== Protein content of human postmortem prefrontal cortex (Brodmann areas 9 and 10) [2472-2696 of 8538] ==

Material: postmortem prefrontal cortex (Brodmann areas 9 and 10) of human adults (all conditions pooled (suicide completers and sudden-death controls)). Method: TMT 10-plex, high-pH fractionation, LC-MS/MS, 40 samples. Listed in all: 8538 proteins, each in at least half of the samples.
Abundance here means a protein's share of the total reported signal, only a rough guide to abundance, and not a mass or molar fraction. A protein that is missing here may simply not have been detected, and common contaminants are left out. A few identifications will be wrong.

Rank,Gene,Accession,Protein name,Abundance (ppm)
2472,BCLAF1,Q9NYF8,Bcl-2-associated transcription factor 1,81
2473,SNX32,Q86XE0,Sorting nexin-32,81
2474,SRSF4,Q08170,Serine/arginine-rich splicing factor 4,81
2475,MPP7,Q5T2T1,MAGUK p55 subfamily member 7,81
2476,SAP18,O00422,Histone deacetylase complex subunit SAP18,81
2477,AVL9,Q8NBF6,Late secretory pathway protein AVL9 homolog,81
2478,STAT5B,P51692,Signal transducer and activator of transcription 5B,81
2479,SLC25A27,O95847,Mitochondrial uncoupling protein 4,81
2480,ABCD3,P28288,ATP-binding cassette sub-family D member 3,81
2481,FIS1,Q9Y3D6,Mitochondrial fission 1 protein,81
2482,ZFR,Q96KR1,Zinc finger RNA-binding protein,81
2483,SERPINI1,Q99574,Neuroserpin,81
2484,LCMT1,Q9UIC8,Leucine carboxyl methyltransferase 1,81
2485,TIAL1,Q01085,Nucleolysin TIAR,81
2486,DHRS7B,Q6IAN0,Dehydrogenase/reductase SDR family member 7B,81
2487,FAM210A,Q96ND0,Protein FAM210A,81
2488,USE1,Q9NZ43,Vesicle transport protein USE1,81
2489,TARS3,A2RTX5,"Threonine--tRNA ligase 2, cytoplasmic",81
2490,RTN4IP1,Q8WWV3,"NAD(P)H oxidoreductase RTN4IP1, mitochondrial",81
2491,ELP1,O95163,Elongator complex protein 1,81
2492,ITGB4,P16144,Integrin beta-4,81
2493,RPS15,K7ELC2,40S ribosomal protein S15,81
2494,ARMC8,Q8IUR7,Armadillo repeat-containing protein 8,80
2495,PRPF40A,O75400,Pre-mRNA-processing factor 40 homolog A,80
2496,RAP2B,P61225,Ras-related protein Rap-2b,80
2497,GGH,Q92820,Gamma-glutamyl hydrolase,80
2498,SAMHD1,Q9Y3Z3,Deoxynucleoside triphosphate triphosphohydrolase SAMHD1,80
2499,FBL,P22087,rRNA 2'-O-methyltransferase fibrillarin,80
2500,APPL2,Q8NEU8,DCC-interacting protein 13-beta,80
2501,SCO1,O75880,"Protein SCO1 homolog, mitochondrial",80
2502,RPL22,P35268,Large ribosomal subunit protein eL22,80
2503,GRM7,Q14831,Metabotropic glutamate receptor 7,80
2504,ROCK1,Q13464,Rho-associated protein kinase 1,80
2505,LTN1,O94822,E3 ubiquitin-protein ligase listerin,80
2506,STIM1,G0XQ39,STIM1L,80
2507,FKBP2,P26885,Peptidyl-prolyl cis-trans isomerase FKBP2,80
2508,ARMC10,Q8N2F6,Armadillo repeat-containing protein 10,80
2509,NUAK1,O60285,NUAK family SNF1-like kinase 1,80
2510,RAB15,P59190,Ras-related protein Rab-15,80
2511,GABRA4,P48169,Gamma-aminobutyric acid receptor subunit alpha-4,80
2512,DRG1,Q9Y295,Developmentally-regulated GTP-binding protein 1,80
2513,RAB33A,Q14088,Ras-related protein Rab-33A,80
2514,UBR3,Q6ZT12,E3 ubiquitin-protein ligase UBR3,80
2515,SMAP1,Q8IYB5,Stromal membrane-associated protein 1,80
2516,NAPEPLD,Q6IQ20,N-acyl-phosphatidylethanolamine-hydrolyzing phospholipase D,80
2517,TBCK,Q8TEA7,TBC domain-containing protein kinase-like protein,80
2518,SRSF9,Q13242,Serine/arginine-rich splicing factor 9,80
2519,TRIM25,Q14258,E3 ubiquitin/ISG15 ligase TRIM25,79
2520,BPNT2,Q9NX62,"Golgi-resident adenosine 3',5'-bisphosphate 3'-phosphatase",79
2521,TRAPPC14,Q8WVR3,Trafficking protein particle complex subunit 14,79
2522,PLGRKT,Q9HBL7,Plasminogen receptor (KT),79
2523,GRIP1,Q9Y3R0,Glutamate receptor-interacting protein 1,79
2524,ILVBL,A1L0T0,2-hydroxyacyl-CoA lyase 2,79
2525,PLEKHA2,Q9HB19,Pleckstrin homology domain-containing family A member 2,79
2526,MLYCD,O95822,"Malonyl-CoA decarboxylase, mitochondrial",79
2527,WASF3,Q9UPY6,Actin-binding protein WASF3,79
2528,C2CD2,Q9Y426,C2 domain-containing protein 2,79
2529,SEMA4D,Q92854,Semaphorin-4D,79
2530,OXSR1,O95747,Serine/threonine-protein kinase OSR1,79
2531,DCUN1D1,Q96GG9,DCN1-like protein 1,79
2532,SORD,Q00796,Sorbitol dehydrogenase,79
2533,PRKAR1B,P31321,cAMP-dependent protein kinase type I-beta regulatory subunit,79
2534,DHX29,Q7Z478,ATP-dependent RNA helicase DHX29,79
2535,BCS1L,Q9Y276,Mitochondrial chaperone BCS1,79
2536,KCTD8,Q6ZWB6,BTB/POZ domain-containing protein KCTD8,79
2537,LPCAT1,Q8NF37,Lysophosphatidylcholine acyltransferase 1,79
2538,DDOST,P39656,Dolichyl-diphosphooligosaccharide--protein glycosyltransferase 48 kDa subunit,79
2539,SERAC1,Q96JX3,Protein SERAC1,79
2540,RPAP3,Q9H6T3,RNA polymerase II-associated protein 3,79
2541,TBRG4,Q969Z0,FAST kinase domain-containing protein 4,79
2542,ACY1,Q03154,Aminoacylase-1,79
2543,SCRIB,Q14160,Protein scribble homolog,79
2544,ITIH5,C9J2H1,Inter-alpha-trypsin inhibitor heavy chain H5,78
2545,GOLM1,Q8NBJ4,Golgi membrane protein 1,78
2546,NRBP2,Q9NSY0,Nuclear receptor-binding protein 2,78
2547,PNPLA8,Q9NP80,Calcium-independent phospholipase A2-gamma,78
2548,JPH1,Q9HDC5,Junctophilin-1,78
2549,TMEM163,Q8TC26,Transmembrane protein 163,78
2550,RNF214,Q8ND24,RING finger protein 214,78
2551,ARFIP1,P53367,Arfaptin-1,78
2552,RIMS3,Q9UJD0,Regulating synaptic membrane exocytosis protein 3,78
2553,NOP58,Q9Y2X3,Nucleolar protein 58,78
2554,PITPNM3,Q9BZ71,Membrane-associated phosphatidylinositol transfer protein 3,78
2555,IGLON5,A6NGN9,IgLON family member 5,78
2556,C16orf62,E7EWW0,UPF0505 protein C16orf62,78
2557,FAAH,O00519,Fatty-acid amide hydrolase 1,78
2558,TTBK1,Q5TCY1,Tau-tubulin kinase 1,78
2559,EPB41L4B,Q9H329,Band 4.1-like protein 4B,78
2560,PSMB6,P28072,Proteasome subunit beta type-6,78
2561,SNRPD2,P62316,Small nuclear ribonucleoprotein Sm D2,78
2562,UBXN4,Q92575,UBX domain-containing protein 4,77
2563,UBE3A,Q05086,Ubiquitin-protein ligase E3A,77
2564,PUM1,Q5T1Z8,Pumilio homolog 1,77
2565,AARSD1,Q9BTE6,Alanyl-tRNA editing protein Aarsd1,77
2566,MTA1,Q13330,Metastasis-associated protein MTA1,77
2567,CELSR2,Q9HCU4,Cadherin EGF LAG seven-pass G-type receptor 2,77
2568,HOMER2,Q9NSB8,Homer protein homolog 2,77
2569,LGALS3BP,Q08380,Galectin-3-binding protein,77
2570,DOCK1,A0A096LNH6,Dedicator of cytokinesis protein 1,77
2571,SON,P18583,Protein SON,77
2572,FBXL16,Q8N461,F-box/LRR-repeat protein 16,77
2573,DNAJB11,Q9UBS4,DnaJ homolog subfamily B member 11,77
2574,CDK17,Q00537,Cyclin-dependent kinase 17,77
2575,RPL30,P62888,Large ribosomal subunit protein eL30,77
2576,REPS1,Q96D71,RalBP1-associated Eps domain-containing protein 1,77
2577,MACROH2A2,Q9P0M6,Core histone macro-H2A.2,77
2578,EARS2,Q5JPH6,"Nondiscriminating glutamyl-tRNA synthetase EARS2, mitochondrial",76
2579,UCHL3,P15374,Ubiquitin carboxyl-terminal hydrolase isozyme L3,76
2580,DNAJB14,Q8TBM8,DnaJ homolog subfamily B member 14,76
2581,LZIC,Q8WZA0,Protein LZIC,76
2582,WDFY1,Q8IWB7,WD repeat and FYVE domain-containing protein 1,76
2583,MAP3K10,Q02779,Mitogen-activated protein kinase kinase kinase 10,76
2584,EPHB3,P54753,Ephrin type-B receptor 3,76
2585,SLC6A1,P30531,Sodium- and chloride-dependent GABA transporter 1,76
2586,PTCD3,Q96EY7,Small ribosomal subunit protein mS39,76
2587,BAZ1B,Q9UIG0,Tyrosine-protein kinase BAZ1B,76
2588,APLP2,Q06481,Amyloid beta precursor like protein 2,76
2589,RMDN1,Q96DB5,Regulator of microtubule dynamics protein 1,76
2590,NDUFB1,O75438,NADH dehydrogenase [ubiquinone] 1 beta subcomplex subunit 1,76
2591,NDUFA11,Q86Y39,NADH dehydrogenase [ubiquinone] 1 alpha subcomplex subunit 11,76
2592,CAV1,Q03135,Caveolin-1,76
2593,COL6A1,P12109,Collagen alpha-1(VI) chain,76
2594,WDR91,A4D1P6,WD repeat-containing protein 91,76
2595,TRAPPC3,O43617,Trafficking protein particle complex subunit 3,76
2596,GEMIN5,Q8TEQ6,Gem-associated protein 5,76
2597,MMAB,Q96EY8,Corrinoid adenosyltransferase MMAB,76
2598,EPHB6,O15197,Ephrin type-B receptor 6,76
2599,PPP2R5B,Q15173,Serine/threonine-protein phosphatase 2A 56 kDa regulatory subunit beta isoform,75
2600,TOM1L2,Q6ZVM7,TOM1-like protein 2,75
2601,ISYNA1,Q9NPH2,Inositol-3-phosphate synthase 1,75
2602,SH3BGRL3,A0A087WV23,SH3 domain-binding glutamic acid-rich-like protein 3,75
2603,NDRG3,Q5TH30,"NDRG family member 3, isoform CRA_c",75
2604,FAM98B,Q52LJ0,Protein FAM98B,75
2605,FRMPD4,Q14CM0,FERM and PDZ domain-containing protein 4,75
2606,NKIRAS1,Q9NYS0,NF-kappa-B inhibitor-interacting Ras-like protein 1,75
2607,HDAC2,Q92769,Histone deacetylase 2,75
2608,RAB23,Q9ULC3,Ras-related protein Rab-23,75
2609,PIR,O00625,Pirin,75
2610,CBX1,P83916,Chromobox protein homolog 1,75
2611,ACOX3,O15254,Peroxisomal acyl-coenzyme A oxidase 3,75
2612,CTNNA1,P35221,Catenin alpha-1,75
2613,BBOX1,O75936,Gamma-butyrobetaine dioxygenase,75
2614,SLC9A6,Q92581,Sodium/hydrogen exchanger 6,75
2615,CAPNS1,P04632,Calpain small subunit 1,75
2616,HDGFL3,Q9Y3E1,Hepatoma-derived growth factor-related protein 3,75
2617,ABL2,P42684,Tyrosine-protein kinase ABL2,75
2618,BCAR1,P56945,Breast cancer anti-estrogen resistance protein 1,75
2619,NPTX2,P47972,Neuronal pentraxin-2,75
2620,SLC25A13,Q9UJS0,"Electrogenic aspartate/glutamate antiporter SLC25A13, mitochondrial",75
2621,TENM3,Q9P273,Teneurin-3,75
2622,RPL29,P47914,Large ribosomal subunit protein eL29,75
2623,BUB3,O43684,Mitotic checkpoint protein BUB3,75
2624,ABRAXAS2,Q15018,BRISC complex subunit Abraxas 2,75
2625,SNX5,Q9Y5X3,Sorting nexin-5,75
2626,APC,P25054,Adenomatous polyposis coli protein,75
2627,POLDIP2,Q9Y2S7,Polymerase delta-interacting protein 2,75
2628,ECI1,P42126,"Enoyl-CoA delta isomerase 1, mitochondrial",75
2629,MAP7,A0A087WZ40,Ensconsin,75
2630,S100A6,P06703,Protein S100-A6,75
2631,EDIL3,O43854,EGF-like repeat and discoidin I-like domain-containing protein 3,74
2632,MAGED2,Q9UNF1,Melanoma-associated antigen D2,74
2633,MTX2,O75431,Metaxin-2,74
2634,CSNK2B,Q5SRQ6,"Casein kinase 2, beta polypeptide, isoform CRA_d",74
2635,MCTS1,Q9ULC4,Malignant T-cell-amplified sequence 1,74
2636,AGPAT1,Q99943,1-acyl-sn-glycerol-3-phosphate acyltransferase alpha,74
2637,RDH13,Q8NBN7,Retinol dehydrogenase 13,74
2638,VTI1A,Q96AJ9,Vesicle transport through interaction with t-SNAREs homolog 1A,74
2639,POLR2A,A0A087WWE2,DNA-directed RNA polymerase II subunit RPB1,74
2640,SCAMP3,O14828,Secretory carrier-associated membrane protein 3,74
2641,NPTXR,O95502,Neuronal pentraxin receptor,74
2642,RRAS,P10301,Ras-related protein R-Ras,74
2643,DPP9,Q86TI2,Dipeptidyl peptidase 9,74
2644,CARM1,Q86X55,Histone-arginine methyltransferase CARM1,74
2645,GUF1,Q8N442,"Translation factor GUF1, mitochondrial",74
2646,RAB4A,P20338,Ras-related protein Rab-4A,74
2647,TMTC3,Q6ZXV5,Protein O-mannosyl-transferase TMTC3,74
2648,DAGLA,Q9Y4D2,Diacylglycerol lipase-alpha,74
2649,GRIA4,G3V164,Glutamate receptor 4,74
2650,SPR,P35270,Sepiapterin reductase,74
2651,MPST,P25325,3-mercaptopyruvate sulfurtransferase,74
2652,ARL2,P36404,ADP-ribosylation factor-like protein 2,74
2653,HNRNPA0,Q13151,Heterogeneous nuclear ribonucleoprotein A0,74
2654,KPNA1,P52294,Importin subunit alpha-5,74
2655,BLVRB,P30043,Flavin reductase (NADPH),74
2656,SOS1,Q07889,Son of sevenless homolog 1,74
2657,GORASP2,Q9H8Y8,Golgi reassembly-stacking protein 2,74
2658,AIF1,Q5STX8,Allograft inflammatory factor 1,74
2659,ATG3,Q9NT62,Ubiquitin-like-conjugating enzyme ATG3,74
2660,NUP210,Q8TEM1,Nuclear pore membrane glycoprotein 210,74
2661,TAB1,Q15750,TGF-beta-activated kinase 1 and MAP3K7-binding protein 1,74
2662,PALS1,Q8N3R9,Protein PALS1,74
2663,GTF2I,P78347,General transcription factor II-I,74
2664,NCLN,Q969V3,BOS complex subunit NCLN,73
2665,PALM2AKAP2,Q9Y2D5,PALM2-AKAP2 fusion protein,73
2666,GABRG2,P18507,Gamma-aminobutyric acid receptor subunit gamma-2,73
2667,ILK,Q13418,Scaffold protein ILK,73
2668,ARL3,P36405,ADP-ribosylation factor-like protein 3,73
2669,PITPNC1,Q9UKF7,Cytoplasmic phosphatidylinositol transfer protein 1,73
2670,DCC,P43146,Netrin receptor DCC,73
2671,RMND1,Q9NWS8,Required for meiotic nuclear division protein 1 homolog,73
2672,PCK2,Q16822,"Phosphoenolpyruvate carboxykinase [GTP], mitochondrial",73
2673,ABCA3,Q99758,Phospholipid-transporting ATPase ABCA3,73
2674,RAP1A,P62834,Ras-related protein Rap-1A,73
2675,EIF3I,Q13347,Eukaryotic translation initiation factor 3 subunit I,73
2676,WDR82,Q6UXN9,WD repeat-containing protein 82,73
2677,MOGS,Q13724,Mannosyl-oligosaccharide glucosidase,73
2678,RGS12,O14924,Regulator of G-protein signaling 12,73
2679,GMPPB,Q9Y5P6,Mannose-1-phosphate guanylyltransferase catalytic subunit beta,73
2680,DNAJC16,Q9Y2G8,DnaJ homolog subfamily C member 16,73
2681,ACSF2,Q96CM8,"Medium-chain acyl-CoA ligase ACSF2, mitochondrial",73
2682,HPX,P02790,Hemopexin,73
2683,NASP,P49321,Nuclear autoantigenic sperm protein,73
2684,UBFD1,O14562,Ubiquitin domain-containing protein UBFD1,73
2685,PHAF1,Q9BSU1,Phagosome assembly factor 1,72
2686,EGFR,P00533,Epidermal growth factor receptor,72
2687,F8W031,F8W031,DUF3456 domain-containing protein,72
2688,SNX12,A0A087X0R6,Sorting nexin-12,72
2689,DUT,P33316,"Deoxyuridine 5'-triphosphate nucleotidohydrolase, mitochondrial",72
2690,TTYH3,Q9C0H2,Protein tweety homolog 3,72
2691,U2AF2,P26368,Splicing factor U2AF 65 kDa subunit,72
2692,SCYL2,Q6P3W7,SCY1-like protein 2,72
2693,KPNA3,O00505,Importin subunit alpha-4,72
2694,ARFIP2,P53365,Arfaptin-2,72
2695,LYN,P07948,Tyrosine-protein kinase Lyn,72
2696,ACOT8,O14734,Acyl-coenzyme A thioesterase 8,72